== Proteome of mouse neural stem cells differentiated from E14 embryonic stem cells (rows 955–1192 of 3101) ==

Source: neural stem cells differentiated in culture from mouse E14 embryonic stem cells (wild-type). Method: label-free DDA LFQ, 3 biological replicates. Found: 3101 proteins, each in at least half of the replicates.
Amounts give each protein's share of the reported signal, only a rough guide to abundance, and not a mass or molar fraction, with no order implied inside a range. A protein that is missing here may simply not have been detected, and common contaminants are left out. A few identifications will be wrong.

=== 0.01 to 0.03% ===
- Acetoacetyl-CoA synthetase (Aacs) [Q9D2R0]
- Protein AATF (Aatf) [Q9JKX4]
- Cytosolic acyl coenzyme A thioester hydrolase (Acot7) [Q91V12]
- Aldehyde dehydrogenase, mitochondrial (Aldh2) [P47738]
- 4-trimethylaminobutyraldehyde dehydrogenase (Aldh9a1) [Q9JLJ2]
- Coatomer subunit delta (Arcn1) [Q5XJY5]
- Arginine and glutamate-rich protein 1 (Arglu1) [Q3UL36]
- ADP-ribosylation factor-like protein 1 (Arl1) [P61211]
- ADP-ribosylation factor-like protein 3 (Arl3) [Q9WUL7]
- Actin-related protein 2/3 complex subunit 2 (Arpc2) [Q9CVB6]
- Actin-related protein 2/3 complex subunit 3 (Arpc3) [Q9JM76]
- ATPase family AAA domain-containing protein 3A (Atad3a) [Q925I1]
- ATP synthase F(1) complex subunit gamma, mitochondrial (Atp5f1c) [Q91VR2]
- V-type proton ATPase subunit B, brain isoform (Atp6v1b2) [P62814]
- V-type proton ATPase subunit C 1 (Atp6v1c1) [Q9Z1G3]
- V-type proton ATPase subunit E 1 (Atp6v1e1) [P50518]
- Large proline-rich protein BAG6 (Bag6) [Q9Z1R2]
- Ribosome biogenesis protein BOP1 (Bop1) [P97452]
- Basigin (Bsg) [P18572]
- Protein BUD31 homolog (Bud31) [Q6PGH1]
- Bystin (Bysl) [O54825]
- eIF5-mimic protein 1 (Bzw2) [Q91VK1]
- Carbonic anhydrase 4 (Ca4) [Q64444]
- Cell division cycle 5-like protein (Cdc5l) [Q6A068]
- Cyclin-dependent kinase 4 (Cdk4) [P30285]
- CUGBP Elav-like family member 1 (Celf1) [P28659]
- Craniofacial development protein 1 (Cfdp1) [O88271]
- MICOS complex subunit Mic19 (Chchd3) [Q9CRB9]
- Charged multivesicular body protein 4b (Chmp4b) [Q9D8B3]
- Cysteine and histidine-rich domain-containing protein 1 (Chordc1) [Q9D1P4]
- Cyclin-dependent kinases regulatory subunit 1 (Cks1b) [P61025]
- UMP-CMP kinase (Cmpk1) [Q9DBP5]
- COP9 signalosome complex subunit 5 (Cops5) [O35864]
- COP9 signalosome complex subunit 6 (Cops6) [O88545]
- COP9 signalosome complex subunit 7a (Cops7a) [Q9CZ04]
- Coatomer subunit zeta-1 (Copz1) [P61924]
- Coronin-7 (Coro7) [Q9D2V7]
- Cytochrome c oxidase subunit 5B, mitochondrial (Cox5b) [P19536]
- Copine-1 (Cpne1) [Q8C166]
- Cleavage and polyadenylation specificity factor subunit 2 (Cpsf2) [O35218]
- Cellular retinoic acid-binding protein 2 (Crabp2) [P22935]
- Cysteine-rich protein 1 (Crip1) [P63254]
- Crk-like protein (Crkl) [P47941]
- Casein kinase II subunit alpha' (Csnk2a2) [O54833]
- Catenin beta-1 (Ctnnb1) [Q02248]
- Cullin-2 (Cul2) [Q9D4H8]
- Delta(24)-sterol reductase (Dhcr24) [Q8VCH6]
- H/ACA ribonucleoprotein complex subunit DKC1 (Dkc1) [Q9ESX5]
- DnaJ homolog subfamily C member 10 (Dnajc10) [Q9DC23]
- DnaJ homolog subfamily C member 7 (Dnajc7) [Q9QYI3]
- Dr1-associated corepressor (Drap1) [Q9D6N5]
- Cytoplasmic dynein 1 light intermediate chain 1 (Dync1li1) [Q8R1Q8]
- Dynein light chain Tctex-type 1 (Dynlt1) [P51807]
- EH domain-containing protein 1 (Ehd1) [Q9WVK4]
- Elongator complex protein 1 (Elp1) [Q7TT37]
- Elongator complex protein 3 (Elp3) [Q9CZX0]
- ER membrane protein complex subunit 8 (Emc8) [O70378]
- Endoplasmic reticulum resident protein 29 (Erp29) [P57759]
- S-formylglutathione hydrolase (Esd) [Q9R0P3]
- Fatty acid-binding protein, heart (Fabp3) [P11404]
- Acyl-CoA 6-desaturase (Fads2) [Q9Z0R9]
- Flap endonuclease 1 (Fen1) [P39749]
- Pre-mRNA 3'-end-processing factor FIP1 (Fip1l1) [Q9D824]
- Mitochondrial fission 1 protein (Fis1) [Q9CQ92]
- Peptidyl-prolyl cis-trans isomerase FKBP2 (Fkbp2) [P45878]
- Filamin-C (Flnc) [Q8VHX6]
- Protein farnesyltransferase/geranylgeranyltransferase type-1 subunit alpha (Fnta) [Q61239]
- Ferritin heavy chain (Fth1) [P09528]
- pre-rRNA 2'-O-ribose RNA methyltransferase FTSJ3 (Ftsj3) [Q9DBE9]
- Glucose-6-phosphate 1-dehydrogenase X (G6pdx) [Q00612]
- Glutamate--cysteine ligase regulatory subunit (Gclm) [O09172]
- Golgi to ER traffic protein 4 homolog (Get4) [Q9D1H7]
- Glutamate dehydrogenase 1, mitochondrial (Glud1) [P26443]
- Guanine nucleotide-binding protein G(I)/G(S)/G(T) subunit beta-1 (Gnb1) [P62874]
- COP9 signalosome complex subunit 1 (Gps1) [Q99LD4]
- Glyoxylate reductase/hydroxypyruvate reductase (Grhpr) [Q91Z53]
- Hydroxyacyl-coenzyme A dehydrogenase, mitochondrial (Hadh) [Q61425]
- Hexokinase-2 (Hk2) [O08528]
- High mobility group protein B3 (Hmgb3) [O54879]
- Heme oxygenase 1 (Hmox1) [P14901]
- Heterogeneous nuclear ribonucleoprotein L-like (Hnrnpll) [Q921F4]
- Very-long-chain 3-oxoacyl-CoA reductase (Hsd17b12) [O70503]
- Interleukin enhancer-binding factor 3 (Ilf3) [Q9Z1X4]
- MICOS complex subunit Mic60 (Immt) [Q8CAQ8]
- Protein IMPACT (Impact) [O55091]
- Integrin beta-1 (Itgb1) [P09055]
- Inosine triphosphate pyrophosphatase (Itpa) [Q9D892]
- Importin subunit alpha-4 (Kpna3) [O35344]
- Importin subunit alpha-7 (Kpna6) [O35345]
- Kinectin (Ktn1) [Q61595]
- U6 snRNA-associated Sm-like protein LSm6 (Lsm6) [P62313]
- Methionine--tRNA ligase, cytoplasmic (Mars1) [Q68FL6]
- Methionine adenosyltransferase 2 subunit beta (Mat2b) [Q99LB6]
- Double-strand break repair protein MRE11 (Mre11) [Q61216]
- mRNA turnover protein 4 homolog (Mrto4) [Q9D0I8]
- Methylsterol monooxygenase 1 (Msmo1) [Q9CRA4]
- Serine/threonine-protein kinase mTOR (Mtor) [Q9JLN9]
- N-alpha-acetyltransferase 10 (Naa10) [Q9QY36]
- NADH dehydrogenase [ubiquinone] 1 beta subcomplex subunit 10 (Ndufb10) [Q9DCS9]
- NADH-ubiquinone oxidoreductase 75 kDa subunit, mitochondrial (Ndufs1) [Q91VD9]
- NADH dehydrogenase [ubiquinone] flavoprotein 2, mitochondrial (Ndufv2) [Q9D6J6]
- 60S ribosome subunit biogenesis protein NIP7 homolog (Nip7) [Q9CXK8]
- Nucleolar protein 6 (Nol6) [Q8R5K4]
- Nucleolar protein 56 (Nop56) [Q9D6Z1]
- Nucleoplasmin-3 (Npm3) [Q9CPP0]
- GTPase NRas (Nras/Hras/Kras) [P08556]
- Nardilysin (Nrdc) [Q8BHG1]
- Sterol-4-alpha-carboxylate 3-dehydrogenase, decarboxylating (Nsdhl) [Q9R1J0]
- Nuclear ubiquitous casein and cyclin-dependent kinase substrate 1 (Nucks1) [Q80XU3]
- FMR1-interacting protein NUFIP2 (Nufip2) [Q5F2E7]
- Nuclear pore complex protein Nup107 (Nup107) [Q8BH74]
- Nuclear pore complex protein Nup133 (Nup133) [Q8R0G9]
- Nuclear pore complex protein Nup160 (Nup160) [Q9Z0W3]
- Nucleoporin Nup37 (Nup37) [Q9CWU9]
- Nuclear pore complex protein Nup50 (Nup50) [Q9JIH2]
- Nuclear pore complex protein Nup54 (Nup54) [Q8BTS4]
- Nuclear pore complex protein Nup93 (Nup93) [Q8BJ71]
- Oxysterol-binding protein 1 (Osbp) [Q3B7Z2]
- Platelet-activating factor acetylhydrolase IB subunit alpha1 (Pafah1b3) [Q61205]
- Serine/threonine-protein kinase PAK 2 (Pak2) [Q8CIN4]
- Programmed cell death protein 6 (Pdcd6) [P12815]
- PDZ and LIM domain protein 1 (Pdlim1) [O70400]
- Astrocytic phosphoprotein PEA-15 (Pea15) [Q62048]
- Protein pelota homolog (Pelo) [Q80X73]
- Proline-, glutamic acid- and leucine-rich protein 1 (Pelp1) [Q9DBD5]
- Pescadillo homolog (Pes1) [Q9EQ61]
- Membrane-associated progesterone receptor component 1 (Pgrmc1) [O55022]
- Membrane-associated progesterone receptor component 2 (Pgrmc2) [Q80UU9]
- Phosphatidylinositol 3-kinase catalytic subunit type 3 (Pik3c3) [Q6PF93]
- Pirin (Pir) [Q9D711]
- Plectin (Plec) [Q9QXS1]
- Perilipin-3 (Plin3) [Q9DBG5]
- Pleiotropic regulator 1 (Plrg1) [Q922V4]
- Plexin-A1 (Plxna1) [P70206]
- Phosphomevalonate kinase (Pmvk) [Q9D1G2]
- RNA-binding protein PNO1 (Pno1) [Q9CPS7]
- Peptidyl-prolyl cis-trans isomerase-like 1 (Ppil1) [Q9D0W5]
- Protein phosphatase inhibitor 2 (Ppp1r2) [Q9DCL8]
- Serine/threonine-protein phosphatase 5 (Ppp5c) [Q60676]
- Polyglutamine-binding protein 1 (Pqbp1) [Q91VJ5]
- cAMP-dependent protein kinase type I-alpha regulatory subunit (Prkar1a) [Q9DBC7]
- Serine/threonine-protein kinase PRP4 homolog (Prp4k) [Q61136]
- U4/U6 small nuclear ribonucleoprotein Prp4 (Prpf4) [Q9DAW6]
- 26S proteasome non-ATPase regulatory subunit 4 (Psmd4) [O35226]
- Inactive tyrosine-protein kinase 7 (Ptk7) [Q8BKG3]
- Parathymosin (Ptms) [Q9D0J8]
- Partner of Y14 and mago (Pym1) [Q8CHP5]
- Transcriptional regulator QRICH1 (Qrich1) [Q3UA37]
- Rab11 family-interacting protein 1 (Rab11fip1) [Q9D620]
- Ras-related protein Rab-14 (Rab14) [Q91V41]
- Ras-related C3 botulinum toxin substrate 1 (Rac1/Rac3/Rac2) [P63001]
- mRNA export factor (Rae1) [Q8C570]
- Splicing factor 45 (Rbm17) [Q8JZX4]
- Reticulocalbin-2 (Rcn2) [Q8BP92]
- Chaperone Ric-8A (Ric8a) [Q3TIR3]
- Telomere-associated protein RIF1 (Rif1) [Q6PR54]
- Replication protein A 70 kDa DNA-binding subunit (Rpa1) [Q8VEE4]
- Regulation of nuclear pre-mRNA domain-containing protein 1B (Rprd1b) [Q9CSU0]
- RRP12-like protein (Rrp12) [Q6P5B0]
- Ribosomal RNA processing protein 1 homolog B (Rrp1b) [Q91YK2]
- RWD domain-containing protein 1 (Rwdd1) [Q9CQK7]
- Sal-like protein 4 (Sall4) [Q8BX22]
- Ribosome maturation protein SBDS (Sbds) [P70122]
- Succinate dehydrogenase [ubiquinone] flavoprotein subunit, mitochondrial (Sdha) [Q8K2B3]
- Protein transport protein Sec31A (Sec31a) [Q3UPL0]
- Protein transport protein Sec61 subunit alpha isoform 1 (Sec61a1) [P61620]
- Selenoprotein H (Selenoh) [Q3UQA7]
- Selenide, water dikinase 1 (Sephs1) [Q8BH69]
- Splicing factor 3B subunit 5 (Sf3b5) [Q923D4]
- Small glutamine-rich tetratricopeptide repeat-containing protein alpha (Sgta) [Q8BJU0]
- SH3 domain-binding glutamic acid-rich-like protein 3 (Sh3bgrl3) [Q91VW3]
- Serine hydroxymethyltransferase, cytosolic (Shmt1) [P50431]
- Paired amphipathic helix protein Sin3a (Sin3a) [Q60520]
- SIN3-HDAC complex-associated factor (Sinhcaf) [Q8C8M1]
- Superkiller complex protein 8 (Skic8) [Q9ERF3]
- Cationic amino acid transporter 3 (Slc7a3) [P70423]
- SWI/SNF-related matrix-associated actin-dependent regulator of chromatin subfamily A member 5 (Smarca5) [Q91ZW3]
- Structural maintenance of chromosomes protein 2 (Smc2) [Q8CG48]
- Structural maintenance of chromosomes protein 4 (Smc4) [Q8CG47]
- Survival of motor neuron-related-splicing factor 30 (Smndc1) [Q8BGT7]
- U5 small nuclear ribonucleoprotein 40 kDa protein (Snrnp40) [Q6PE01]
- U2 small nuclear ribonucleoprotein A' (Snrpa1) [P57784]
- U2 small nuclear ribonucleoprotein B'' (Snrpb2) [Q9CQI7]
- SNW domain-containing protein 1 (Snw1) [Q9CSN1]
- Transcription factor SOX-2 (Sox2) [P48432]
- Sperm-associated antigen 7 (Spag7) [Q7TNE3]
- Signal recognition particle 14 kDa protein (Srp14) [P16254]
- Signal recognition particle subunit SRP54 (Srp54) [P14576]
- SRSF protein kinase 1 (Srpk1) [O70551]
- Serrate RNA effector molecule homolog (Srrt) [Q99MR6]
- FACT complex subunit SSRP1 (Ssrp1) [Q08943]
- Dolichyl-diphosphooligosaccharide--protein glycosyltransferase subunit STT3A (Stt3a) [P46978]
- Protein SGT1 homolog (Sugt1) [Q9CX34]
- FACT complex subunit SPT16 (Supt16h) [Q920B9]
- Symplekin (Sympk) [Q80X82]
- Tubulin-folding cofactor B (Tbcb) [Q9D1E6]
- Treacle protein (Tcof1) [O08784]
- Very-long-chain enoyl-CoA reductase (Tecr) [Q9CY27]
- Thyroid hormone receptor-associated protein 3 (Thrap3) [Q569Z6]
- THUMP domain-containing protein 1 (Thumpd1) [Q99J36]
- Nucleolysin TIAR (Tial1) [P70318]
- Mitochondrial import inner membrane translocase subunit Tim8 A (Timm8a1) [Q9WVA2]
- Tight junction protein 1 (Tjp1) [P39447]
- Tight junction protein 2 (Tjp2) [Q9Z0U1]
- Talin-1 (Tln1) [P26039]
- Transmembrane emp24 domain-containing protein 9 (Tmed9) [Q99KF1]
- Transportin-3 (Tnpo3) [Q6P2B1]
- Mitochondrial import receptor subunit TOM20 homolog (Tomm20) [Q9DCC8]
- Mitochondrial import receptor subunit TOM22 homolog (Tomm22) [Q9CPQ3]
- Mitochondrial import receptor subunit TOM40 homolog (Tomm40) [Q9QYA2]
- DNA topoisomerase 3-beta-1 (Top3b) [Q9Z321]
- Tumor protein D52 (Tpd52) [Q62393]
- Tripeptidyl-peptidase 2 (Tpp2) [Q64514]
- Pre-rRNA-processing protein TSR1 homolog (Tsr1) [Q5SWD9]
- Tubulin--tyrosine ligase-like protein 12 (Ttll12) [Q3UDE2]
- Tubulin alpha-4A chain (Tuba4a) [P68368]
- Tubulin beta-3 chain (Tubb3) [Q9ERD7]
- Thioredoxin domain-containing protein 9 (Txndc9) [Q9CQ79]
- Ubiquitin-associated protein 2 (Ubap2) [Q91VX2]
- NEDD8-conjugating enzyme Ubc12 (Ube2m) [P61082]
- UBX domain-containing protein 1 (Ubxn1) [Q922Y1]
- Ubiquitin carboxyl-terminal hydrolase isozyme L5 (Uchl5) [Q9WUP7]
- Ubiquitin-fold modifier 1 (Ufm1) [P61961]
- UDP-glucose:glycoprotein glucosyltransferase 1 (Uggt1) [Q6P5E4]
- Regulator of nonsense transcripts 1 (Upf1) [Q9EPU0]
- Cytochrome b-c1 complex subunit 7 (Uqcrb) [Q9D855]
- Cytochrome b-c1 complex subunit 1, mitochondrial (Uqcrc1) [Q9CZ13]
- Cytochrome b-c1 complex subunit 2, mitochondrial (Uqcrc2) [Q9DB77]
- Ubiquitin carboxyl-terminal hydrolase 14 (Usp14) [Q9JMA1]
- Ubiquitin carboxyl-terminal hydrolase 39 (Usp39) [Q3TIX9]
- Undifferentiated embryonic cell transcription factor 1 (Utf1) [Q6J1H4]
- Vasodilator-stimulated phosphoprotein (Vasp) [P70460]
- Vacuolar protein sorting-associated protein 35 (Vps35) [Q9EQH3]
- Vacuolar protein sorting-associated protein 4B (Vps4b) [P46467]
- WD repeat-containing protein 55 (Wdr55) [Q9CX97]
- Y-box-binding protein 3 (Ybx3) [Q9JKB3]
- CAAX prenyl protease 1 homolog (Zmpste24) [Q80W54]
- Protein ZNRD2 (Znrd2) [P56873]